C1ql1 – C1q-related factor in Mus musculus

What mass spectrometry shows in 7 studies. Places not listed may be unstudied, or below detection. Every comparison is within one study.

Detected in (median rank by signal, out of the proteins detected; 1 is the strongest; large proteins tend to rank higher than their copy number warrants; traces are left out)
- cerebrospinal fluid — #1500 of 2200 (1 study)
- retina — #2900 of 6700 (4 studies, 2300 to 5100)
- neural retina — #3600 of 6200 (2 studies, 2600 to 4500)